# Proteus mirabilis gcvP (Glycine dehydrogenase (decarboxylating))

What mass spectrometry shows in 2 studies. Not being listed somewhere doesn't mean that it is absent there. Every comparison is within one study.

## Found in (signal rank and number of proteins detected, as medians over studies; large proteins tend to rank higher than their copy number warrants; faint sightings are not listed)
- biofilm (Proteus mirabilis with Escherichia coli): rank 230 of 5300 (1 study)
- biofilm (Proteus mirabilis with Escherichia coli with Enterococcus faecalis): rank 240 of 5700 (1 study)
- biofilm (Proteus mirabilis with Enterococcus faecalis): rank 280 of 5000 (1 study)
- cultured cells: rank 370 of 1700 (1 study)